**Gallus gallus Uncharacterized protein (A0A3Q2UFU4)**

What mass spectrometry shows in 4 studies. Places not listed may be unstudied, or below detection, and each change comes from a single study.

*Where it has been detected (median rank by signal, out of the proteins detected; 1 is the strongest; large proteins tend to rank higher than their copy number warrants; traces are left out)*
midbrain  rank 2400 of 5800 (1 study)
chondrogenic micromass culture  rank 2800 of 5900 (1 study)
bursa of Fabricius (Gallus gallus with Reticuloendotheliosis virus)  rank 3800 of 5600 (1 study)

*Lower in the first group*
chondrogenic micromass cultures from chicken embryonic limb bud chondroprogenitor cells | day 6 vs day 1 of chondrogenic culture | quantified only in Day 1 (n=3)

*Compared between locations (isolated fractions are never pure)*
Gallus gallus embryo cells | migrasomes (collagen) vs cell body | 1.8x lower (n=3)
Gallus gallus embryo cells | migrasomes (trypsin) vs cell body | 2x lower (n=2)